# Nipecotic acid

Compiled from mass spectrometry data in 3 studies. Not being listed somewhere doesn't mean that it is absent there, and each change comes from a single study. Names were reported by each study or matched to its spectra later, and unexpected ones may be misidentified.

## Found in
blood plasma (Homo sapiens): 1 study
cecal contents (Mus musculus): 1 study
cecal contents (Mus musculus with Eggerthella lenta): 1 study
large intestine contents (Mus musculus): 1 study
large intestine contents (Mus musculus with Eggerthella lenta): 1 study
small intestine contents (Mus musculus): 1 study
small intestine contents (Mus musculus with Eggerthella lenta): 1 study
cultured cells (Trypanosoma brucei brucei): 1 study

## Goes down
blood plasma of untrained adult men in the sprint-interval exercise arm | immediately after sprint-interval exercise vs before exercise | 1.6x (n=10)